Title: Uridine phosphorylase (UPP1) in Sus scrofa

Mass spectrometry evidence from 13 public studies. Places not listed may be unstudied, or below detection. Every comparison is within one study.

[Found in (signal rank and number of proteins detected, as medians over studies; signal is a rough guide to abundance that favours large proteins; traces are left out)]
- pancreatic ductal organoids | #510 of 8300 (1 study)
- pituitary gland | #540 of 6400 (1 study)
- peripheral blood mononuclear cells | #530 of 2800 (1 study)
- ileum | #700 of 3300 (1 study)
- IPEC-J2 cells | #710 of 2000 (1 study)
- endometrium | #1200 of 5100 (1 study)
- jejunum | #1000 of 3500 (1 study)
- oocytes | #760 of 1700 (1 study)
- lung lower lobe | #1100 of 3200 (1 study)
- lung | #1400 of 4600 (1 study)
- lung upper lobe | #1100 of 2900 (1 study)
- IPEC-J2 cells (Sus scrofa with Salmonella enterica) | #960 of 2100 (1 study)
- lung | #1900 of 6100 (1 study)
- airway leukocytes | #1300 of 2400 (1 study)
- stomach pylorus | #1500 of 3000 (1 study)
- cecum | #2300 of 3500 (1 study)
- liver | #3000 of 5600 (1 study)
- anterior pituitary cells | #3900 of 6400 (1 study)